Proteins in blue-native gel band 2 of Arabidopsis wild-type leaf thylakoids [1-220 of 440]

Leaf thylakoid membranes from wild-type Col-0 Arabidopsis were solubilized with dodecyl maltoside and their native complexes separated by blue-native gel electrophoresis. This band was excised and its proteins identified by mass spectrometry, as part of a search for the complexes in which the thylakoid K+/H+ antiporter KEA3 resides.

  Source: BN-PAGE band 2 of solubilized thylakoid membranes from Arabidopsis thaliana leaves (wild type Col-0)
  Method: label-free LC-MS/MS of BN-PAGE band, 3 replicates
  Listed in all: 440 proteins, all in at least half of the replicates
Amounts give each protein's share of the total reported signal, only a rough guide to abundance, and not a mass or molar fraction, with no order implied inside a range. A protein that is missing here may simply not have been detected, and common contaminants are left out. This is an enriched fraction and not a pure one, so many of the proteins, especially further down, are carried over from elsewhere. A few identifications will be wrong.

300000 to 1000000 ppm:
AT1G15820.1 (light harvesting complex photosystem II subunit 6).

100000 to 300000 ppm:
LHCB4.1 (Chlorophyll a-b binding protein CP29.1, chloroplastic): annotated in: plastid and chloroplast; LHCB4.2 (Chlorophyll a-b binding protein CP29.2, chloroplastic): annotated in: plastid and chloroplast.

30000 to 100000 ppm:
psbD (Photosystem II D2 protein): annotated in: plastid and chloroplast.

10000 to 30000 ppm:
AT2G34420.1 (PHOTOSYSTEM II LIGHT HARVESTING COMPLEX GENE 1.5,photosystem II light harvesting complex gene B1B2); atpA (ATP synthase subunit alpha, chloroplastic): annotated in: plastid and chloroplast; psbE (Cytochrome b559 subunit alpha): annotated in: plastid and chloroplast; psbF (Cytochrome b559 subunit beta): annotated in: plastid and chloroplast.

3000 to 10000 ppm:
At5g67050 (Alpha/beta-Hydrolases superfamily protein); atpB (ATP synthase subunit beta, chloroplastic): annotated in: plastid and chloroplast; ATPC1 (ATP synthase gamma chain 1, chloroplastic): annotated in: plastid and chloroplast; FTSH2 (ATP-dependent zinc metalloprotease FTSH 2, chloroplastic): annotated in: plastid and chloroplast; LHCB5 (Chlorophyll a-b binding protein CP26, chloroplastic): annotated in: plastid and chloroplast; petA (Cytochrome f): annotated in: plastid and chloroplast; petB (Cytochrome b6): annotated in: plastid and chloroplast; petC (Cytochrome b6-f complex iron-sulfur subunit, chloroplastic): annotated in: plastid and chloroplast; PTAC16 (Protein PLASTID TRANSCRIPTIONALLY ACTIVE 16, chloroplastic): annotated in: plastid and chloroplast; STR4 (Rhodanese-like domain-containing protein 4, chloroplastic): annotated in: plastid and chloroplast.

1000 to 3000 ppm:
At3g59780 (Rhodanese/Cell cycle control phosphatase superfamily protein); At4g32260 (PIGMENT DEFECTIVE 334); CAS (Calcium sensing receptor, chloroplastic): annotated in: plastid and chloroplast; CHLP (Geranylgeranyl diphosphate reductase, chloroplastic): annotated in: plastid and chloroplast; CURT1A (Protein CURVATURE THYLAKOID 1A, chloroplastic): annotated in: plastid and chloroplast; CURT1B (Protein CURVATURE THYLAKOID 1B, chloroplastic): annotated in: plastid and chloroplast; FTSH1 (ATP-dependent zinc metalloprotease FTSH 1, chloroplastic): annotated in: plastid and chloroplast; FTSH5 (ATP-dependent zinc metalloprotease FTSH 5, chloroplastic): annotated in: plastid and chloroplast; HCF244 (Protein HIGH CHLOROPHYLL FLUORESCENCE PHENOTYPE 244, chloroplastic): annotated in: plastid and chloroplast; LFNR1 (Ferredoxin--NADP reductase, leaf isozyme 1, chloroplastic): annotated in: plastid and chloroplast; LHCA1 (Chlorophyll a-b binding protein 6, chloroplastic): annotated in: plastid and chloroplast; LHCA3 (Photosystem I chlorophyll a/b-binding protein 3-1, chloroplastic): annotated in: plastid and chloroplast; LHCB2.4 (Chlorophyll a-b binding protein 2.4, chloroplastic): annotated in: plastid and chloroplast; LIL3.1 (Light-harvesting complex-like protein 3 isotype 1, chloroplastic): annotated in: plastid and chloroplast; LOX2 (Lipoxygenase 2, chloroplastic): annotated in: plastid and chloroplast; petD (Cytochrome b6-f complex subunit 4): annotated in: plastid and chloroplast; psaA (Photosystem I P700 chlorophyll a apoprotein A1): annotated in: plastid and chloroplast; PSAF (Photosystem I reaction center subunit III, chloroplastic): annotated in: plastid and chloroplast; psbB (Photosystem II CP47 reaction center protein): annotated in: plastid and chloroplast; PSBO1 (Oxygen-evolving enhancer protein 1-1, chloroplastic): annotated in: plastid and chloroplast; PSBS (Photosystem II 22 kDa protein, chloroplastic): annotated in: plastid and chloroplast; rpl2-A (Large ribosomal subunit protein uL2cz/uL2cy): annotated in: plastid and chloroplast.

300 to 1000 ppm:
ALDH3I1 (Aldehyde dehydrogenase family 3 member I1, chloroplastic): annotated in: plastid and chloroplast; At1g52510 ((thale cress) hypothetical protein); At1g54500 (At1g54500/F20D21_31); At2g05310 (Transmembrane protein); At3g61870 (Plant/protein); At4g05540 (P-loop containing nucleoside triphosphate hydrolases superfamily protein); AT5G17170.1 (enhancer of sos3-1); AT5G38660 (ACCLIMATION OF PHOTOSYNTHESIS TO ENVIRONMENT); ATPD (ATP synthase subunit delta, chloroplastic): annotated in: plastid and chloroplast; atpF (ATP synthase subunit b, chloroplastic): annotated in: plastid and chloroplast; CHLG (Chlorophyll synthase, chloroplastic): annotated in: plastid and chloroplast; CRD1 (Magnesium-protoporphyrin IX monomethyl ester [oxidative] cyclase, chloroplastic): annotated in: plastid and chloroplast; CYP74A (Allene oxide synthase, chloroplastic): annotated in: plastid and chloroplast; GLN2 (Glutamine synthetase, chloroplastic/mitochondrial): annotated in: plastid and chloroplast; GLO1 (Glycolate oxidase 1): annotated in: peroxisome; KEA3 (K(+) efflux antiporter 3, chloroplastic): annotated in: plastid and chloroplast; LFNR2 (Ferredoxin--NADP reductase, leaf isozyme 2, chloroplastic): annotated in: plastid and chloroplast; LHCA4 (Chlorophyll a-b binding protein 4, chloroplastic): annotated in: plastid and chloroplast; LHCB3 (Chlorophyll a-b binding protein 3, chloroplastic): annotated in: plastid and chloroplast; PAO (Pheophorbide a oxygenase, chloroplastic): annotated in: plastid and chloroplast; PETs (Polyprotein of EF-Ts, chloroplastic): annotated in: plastid and chloroplast.
PGRL1A (PGR5-like protein 1A, chloroplastic): annotated in: plastid and chloroplast; psaB (Photosystem I P700 chlorophyll a apoprotein A2): annotated in: plastid and chloroplast; PSAL (Photosystem I reaction center subunit XI, chloroplastic): annotated in: plastid and chloroplast; PSBO2 (Oxygen-evolving enhancer protein 1-2, chloroplastic): annotated in: plastid and chloroplast; PSBQ1 (Oxygen-evolving enhancer protein 3-1, chloroplastic): annotated in: plastid and chloroplast; RPL12C/RPL12A (Large ribosomal subunit protein bL12cx): annotated in: plastid and chloroplast; rpl20 (Large ribosomal subunit protein bL20c): annotated in: plastid and chloroplast; SOQ1 (Protein SUPPRESSOR OF QUENCHING 1, chloroplastic): annotated in: plastid and chloroplast; TATC (Sec-independent protein translocase protein TATC, chloroplastic): annotated in: plastid and chloroplast; TIC55 (Protein TIC 55, chloroplastic): annotated in: plastid and chloroplast; TIC62 (Protein TIC 62, chloroplastic): annotated in: plastid and chloroplast; TL29 (Thylakoid lumenal 29 kDa protein, chloroplastic): annotated in: plastid and chloroplast.

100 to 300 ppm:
AAC1 (ADP,ATP carrier protein 1, mitochondrial): annotated in: mitochondrion; ABC1K1 (Protein ACTIVITY OF BC1 COMPLEX KINASE 1, chloroplastic): annotated in: plastid and chloroplast; ABC1K3 (Protein ACTIVITY OF BC1 COMPLEX KINASE 3, chloroplastic): annotated in: plastid and chloroplast; ABCB28 (ABC transporter B family member 28): annotated in: membrane; ABCC2 (ABC transporter D family member 2, chloroplastic): annotated in: membrane and plastid; AOC2 (Allene oxide cyclase 2, chloroplastic): annotated in: plastid and chloroplast; APXT (L-ascorbate peroxidase T, chloroplastic): annotated in: plastid and chloroplast; At1g17220 (Translation initiation factor IF-2, chloroplastic): annotated in: plastid and chloroplast; At1g18060 (Uncharacterized protein); AT1G29920.1 (LIGHT HARVESTING CHLOROPHYLL A/B-BINDING PROTEIN 1.1,chlorophyll A/B-binding protein 2); At1g44920 (T12C22.21 protein); At1g54780 (UPF0603 protein At1g54780, chloroplastic): annotated in: plastid and chloroplast; At1g71500 (PhotoSystem B protein 33); AT1G80030 (DNA J protein A7); At2g21960 (Expressed protein); AT2G34430.1 (light-harvesting chlorophyll-protein complex II subunit B1,LIGHT-HARVESTING CHLOROPHYLL-PROTEIN COMPLEX II SUBUNIT B1); At2g46915 (DUF3754 family protein, putative (DUF3754)); At3g12345 ((thale cress) hypothetical protein); At3g47070 (Uncharacterized protein At3g47070); At3g52300 (ATP synthase subunit d, mitochondrial): annotated in: mitochondrion; At4g12830 (AT4g12830/T20K18_180); At4g13500 (At4g13500); At4g33500 (Probable protein phosphatase 2C 62); AT4G39960.2 (DNA J protein A5); AT5G03880.1; AT5G08050.1; At5g08690/At5g08670/At5g08680 (ATP synthase subunit beta-2, mitochondrial): annotated in: mitochondrion; AT5G22340.1; At5g47190 (Large ribosomal subunit protein bL19cy): annotated in: plastid and chloroplast; AT5G59613.2.
atp1arabC; atpI (ATP synthase subunit a, chloroplastic): annotated in: plastid and chloroplast; CAO (Chlorophyllide a oxygenase, chloroplastic): annotated in: plastid and chloroplast; CCB1 (Protein COFACTOR ASSEMBLY OF COMPLEX C SUBUNIT B CCB1, chloroplastic): annotated in: plastid and chloroplast; CHL (Chloroplastic lipocalin): annotated in: plastid and chloroplast; CHLM (Magnesium protoporphyrin IX methyltransferase, chloroplastic): annotated in: plastid and chloroplast; CYP26-2 (Peptidyl-prolyl cis-trans isomerase CYP26-2, chloroplastic): annotated in: plastid and chloroplast; EGY2 (Probable zinc metalloprotease EGY2, chloroplastic): annotated in: plastid and chloroplast; FBA1 (Fructose-bisphosphate aldolase 1, chloroplastic): annotated in: plastid and chloroplast; FBA2 (Fructose-bisphosphate aldolase 2, chloroplastic): annotated in: plastid and chloroplast; FLU (Protein FLUORESCENT IN BLUE LIGHT, chloroplastic): annotated in: plastid and chloroplast; FTSH8 (ATP-dependent zinc metalloprotease FTSH 8, chloroplastic): annotated in: plastid and chloroplast; FZL (Probable transmembrane GTPase FZO-like, chloroplastic): annotated in: plastid and chloroplast; HEMA1 (Glutamyl-tRNA reductase 1, chloroplastic): annotated in: plastid and chloroplast; LHCB4.3 (Chlorophyll a-b binding protein CP29.3, chloroplastic): annotated in: plastid and chloroplast; LIL3.2 (Light-harvesting complex-like protein 3 isotype 2, chloroplastic): annotated in: plastid and chloroplast; LPA1 (Protein LOW PSII ACCUMULATION 1, chloroplastic): annotated in: plastid and chloroplast; OHP2 (Light-harvesting complex-like protein OHP2, chloroplastic): annotated in: plastid and chloroplast; PAP4 (Probable plastid-lipid-associated protein 4, chloroplastic): annotated in: plastid and chloroplast; PAP8 (Probable plastid-lipid-associated protein 8, chloroplastic): annotated in: plastid and chloroplast; PLAT1 (PLAT domain-containing protein 1): annotated in: endoplasmic reticulum and plastid; PLAT2 (PLAT domain-containing protein 2): annotated in: endoplasmic reticulum; PNSL5 (Photosynthetic NDH subunit of lumenal location 5, chloroplastic): annotated in: plastid and chloroplast; PORB (Protochlorophyllide reductase B, chloroplastic): annotated in: plastid and chloroplast; PORC (Protochlorophyllide reductase C, chloroplastic): annotated in: plastid and chloroplast; PPOX1 (Protoporphyrinogen oxidase 1, chloroplastic): annotated in: plastid and chloroplast; psaD1/PSAD2 (Photosystem I reaction center subunit II-1, chloroplastic): annotated in: plastid and chloroplast; PSAG (Photosystem I reaction center subunit V, chloroplastic): annotated in: plastid and chloroplast; psbC (Photosystem II CP43 reaction center protein): annotated in: plastid and chloroplast; PSBP1 (Oxygen-evolving enhancer protein 2-1, chloroplastic): annotated in: plastid and chloroplast.
PSBQ2 (Oxygen-evolving enhancer protein 3-2, chloroplastic): annotated in: plastid and chloroplast; PTC52 (Protochlorophyllide-dependent translocon component 52, chloroplastic): annotated in: plastid and chloroplast; RCA (Ribulose bisphosphate carboxylase/oxygenase activase, chloroplastic): annotated in: plastid and chloroplast; RER6 (Protein RETICULATA-RELATED 6, chloroplastic): annotated in: plastid and chloroplast; RH3 (DEAD-box ATP-dependent RNA helicase 3, chloroplastic): annotated in: plastid and chloroplast; RPL13 (Large ribosomal subunit protein uL13c): annotated in: plastid and chloroplast; rpl16 (Large ribosomal subunit protein uL16c): annotated in: plastid and chloroplast; RPL21 (Large ribosomal subunit protein bL21c): annotated in: plastid and chloroplast; rps11 (Small ribosomal subunit protein uS11c): annotated in: plastid and chloroplast; rps8 (Small ribosomal subunit protein uS8c): annotated in: plastid and chloroplast; SCPL35 (Serine carboxypeptidase-like 35): annotated in: secreted; SCY1 (Preprotein translocase subunit SCY1, chloroplastic): annotated in: plastid and chloroplast; SECA1 (Protein translocase subunit SECA1, chloroplastic): annotated in: plastid and chloroplast; SHM1 (Serine hydroxymethyltransferase 1, mitochondrial): annotated in: mitochondrion and cytoplasm; STN7 (Serine/threonine-protein kinase STN7, chloroplastic): annotated in: plastid and chloroplast; STN8 (Serine/threonine-protein kinase STN8, chloroplastic): annotated in: plastid and chloroplast; STR11 (Rhodanese-like domain-containing protein 11, chloroplastic): annotated in: plastid and chloroplast; STR9 (Rhodanese-like domain-containing protein 9, chloroplastic): annotated in: plastid and chloroplast; TIC110 (Protein TIC110, chloroplastic): annotated in: plastid and chloroplast; TIC40 (Protein TIC 40, chloroplastic): annotated in: plastid and chloroplast; VTE3 (2-methyl-6-phytyl-1,4-hydroquinone methyltransferase, chloroplastic): annotated in: plastid and chloroplast; ycf4 (Photosystem I assembly protein Ycf4): annotated in: plastid and chloroplast.

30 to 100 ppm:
AOC3 (Allene oxide cyclase 3, chloroplastic): annotated in: plastid and chloroplast; ARASP (Membrane metalloprotease ARASP, chloroplastic): annotated in: plastid and chloroplast; At1g07660 (Histone H4): annotated in: nucleus and chromosome; At1g07930 (GTP binding Elongation factor Tu family protein); At1g71810 (Uncharacterized aarF domain-containing protein kinase At1g71810, chloroplastic): annotated in: plastid and chloroplast; At2g21530 (At2g21530); At2g26340 (Expressed protein); At2g44870 (Expressed protein); At3g01060 (Lysine-tRNA ligase); At3g11560 (Uncharacterized protein At3g11560).
At3g51510 ((thale cress) hypothetical protein); At4g27700 (Rhodanese-like domain-containing protein 14, chloroplastic): annotated in: plastid and chloroplast; At5g03900 (Uncharacterized protein At5g03900, chloroplastic): annotated in: plastid and chloroplast; BCA1 (Beta carbonic anhydrase 1, chloroplastic): annotated in: plastid and chloroplast; CCS1 (Cytochrome c biogenesis protein CCS1, chloroplastic): annotated in: plastid and chloroplast; CHLH (Magnesium-chelatase subunit ChlH, chloroplastic): annotated in: plastid and chloroplast; CLPC1 (Chaperone protein ClpC1, chloroplastic): annotated in: plastid and chloroplast; DIT1 (Dicarboxylate transporter 1, chloroplastic): annotated in: plastid and chloroplast; DVR (Divinyl chlorophyllide a 8-vinyl-reductase, chloroplastic): annotated in: plastid and chloroplast; FAD7 (sn-2 acyl-lipid omega-3 desaturase (ferredoxin), chloroplastic): annotated in: plastid and chloroplast.
FDH1 (Formate dehydrogenase, chloroplastic/mitochondrial): annotated in: mitochondrion and plastid; FFC (Signal recognition particle subunit SRP54, chloroplastic): annotated in: plastid and chloroplast; FKBP16-4 (Peptidyl-prolyl cis-trans isomerase FKBP16-4, chloroplastic): annotated in: plastid and chloroplast; FLAP1 (FLUCTUATING-LIGHT-ACCLIMATION protein 1, chloroplastic): annotated in: plastid and chloroplast; GAPA1 (Glyceraldehyde-3-phosphate dehydrogenase GAPA1, chloroplastic): annotated in: plastid and chloroplast; GAPB (Glyceraldehyde-3-phosphate dehydrogenase GAPB, chloroplastic): annotated in: plastid and chloroplast; GDPDL1 (Glycerophosphodiester phosphodiesterase GDPDL1): annotated in: cell membrane; HCF173 (Protein HIGH CHLOROPHYLL FLUORESCENCE PHENOTYPE 173, chloroplastic): annotated in: plastid and chloroplast; HHL1 (Protein HHL1, chloroplastic): annotated in: plastid and chloroplast; KEA2 (K(+) efflux antiporter 2, chloroplastic): annotated in: plastid and chloroplast.
MRL1 (Pentatricopeptide repeat-containing protein MRL1, chloroplastic): annotated in: plastid and chloroplast; ndhA (NAD(P)H-quinone oxidoreductase subunit 1, chloroplastic): annotated in: plastid and chloroplast; ndhH (NAD(P)H-quinone oxidoreductase subunit H, chloroplastic): annotated in: plastid and chloroplast; ORLIKE/OR (Protein ORANGE-LIKE, chloroplastic): annotated in: plastid and chloroplast; PAA2 (Copper-transporting ATPase PAA2, chloroplastic): annotated in: plastid and chloroplast; PAP3 (Probable plastid-lipid-associated protein 3, chloroplastic): annotated in: plastid and chloroplast; PAP6 (Plastid-lipid-associated protein 6, chloroplastic): annotated in: plastid and chloroplast; PED1 (3-ketoacyl-CoA thiolase 2, peroxisomal): annotated in: peroxisome and glyoxysome; PMDH2 (Malate dehydrogenase 2, peroxisomal): annotated in: peroxisome; PNSL1 (Photosynthetic NDH subunit of lumenal location 1, chloroplastic): annotated in: plastid and chloroplast.
PPH1 (Protein phosphatase 2C 57): annotated in: membrane and plastid; PRXQ (Peroxiredoxin Q, chloroplastic): annotated in: plastid and chloroplast; PSAN (Photosystem I reaction center subunit N, chloroplastic): annotated in: plastid and chloroplast; psbA (Photosystem II protein D1): annotated in: plastid and chloroplast; psbH (Photosystem II reaction center protein H): annotated in: plastid and chloroplast; PSBR (Photosystem II 10 kDa polypeptide, chloroplastic): annotated in: plastid and chloroplast; PYG7 (Tetratricopeptide repeat domain-containing protein PYG7, chloroplastic): annotated in: plastid and chloroplast; rbcL (Ribulose bisphosphate carboxylase large chain): annotated in: plastid and chloroplast; RPL1 (Large ribosomal subunit protein uL1c): annotated in: plastid and chloroplast; RPL11 (Large ribosomal subunit protein uL11c): annotated in: plastid and chloroplast.
rpl14 (Large ribosomal subunit protein uL14c): annotated in: plastid and chloroplast; RPL15 (Large ribosomal subunit protein uL15c): annotated in: plastid and chloroplast; RPL28 (Large ribosomal subunit protein bL28c): annotated in: plastid and chloroplast; RPL3A (Large ribosomal subunit protein uL3c): annotated in: plastid and chloroplast; RPL9 (Large ribosomal subunit protein bL9c): annotated in: plastid and chloroplast; RPS16-1 (Small ribosomal subunit protein bS16cy): annotated in: plastid and chloroplast; RPS17 (Small ribosomal subunit protein uS17c): annotated in: plastid and chloroplast; rps3 (Small ribosomal subunit protein uS3c): annotated in: plastid and chloroplast; STR4A (Rhodanese-like domain-containing protein 4A, chloroplastic): annotated in: plastid and chloroplast; TATB (Sec-independent protein translocase protein TATB, chloroplastic): annotated in: plastid and chloroplast.
TGG2 (Myrosinase 2); TUFA (Elongation factor Tu, chloroplastic): annotated in: plastid and chloroplast; YMF19 (ATP synthase protein YMF19): annotated in: mitochondrion; Z-ISO (15-cis-zeta-carotene isomerase, chloroplastic): annotated in: plastid and chloroplast; ZEP (Zeaxanthin epoxidase, chloroplastic): annotated in: plastid and chloroplast.

The minor antenna proteins CP24 (LHCB6) and CP29 dominate, followed by photosystem II core subunits and the cytochrome b6f subunits cytochrome f, cytochrome b6 and the Rieske protein. A band from a native gel contains every complex of similar size, so co-occurrence alone does not show physical association.